Title: UDP-glucose ceramide glucosyltransferase-like 1 (uggt2), Danio rerio

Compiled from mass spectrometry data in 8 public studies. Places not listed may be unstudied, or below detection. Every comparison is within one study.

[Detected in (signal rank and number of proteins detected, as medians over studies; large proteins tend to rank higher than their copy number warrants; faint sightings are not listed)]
- sperm — rank 1000 of 4700 (1 study)
- larva — rank 1600 of 6000 (1 study)
- embryo — rank 1700 of 5700 (2 studies, 880 to 2500)
- PAC2 cells — rank 2200 of 6400 (1 study)
- larval trunk — rank 2700 of 5700 (1 study)
- atrium — rank 3400 of 5300 (1 study)
- ventricle — rank 3300 of 5000 (1 study)
- liver — rank 3400 of 5200 (1 study)